Title: 2,6-beta-D-fructofuranosidase (BT_3082), Bacteroides thetaiotaomicron

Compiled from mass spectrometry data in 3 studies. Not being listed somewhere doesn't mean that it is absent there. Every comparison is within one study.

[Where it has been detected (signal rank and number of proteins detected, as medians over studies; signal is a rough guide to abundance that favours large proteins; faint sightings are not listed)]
cultured cells; #260 of 1800 (2 studies, 240 to 280)

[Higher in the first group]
whole cells of Bacteroides thetaiotaomicron VPI-5482; rokA deletion in ppGpp0 background vs ppGpp0 alone: 1.7x (n=6)

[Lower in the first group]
outer membrane vesicles from cultures of Bacteroides thetaiotaomicron VPI-5482; glucose-6-phosphate dehydrogenase (BT1221) deletion vs wild type: 3.2x (n=5)
whole cells of Bacteroides thetaiotaomicron VPI-5482; BT1221 (G6PDH) deletion vs wild type: 2.4x (n=6)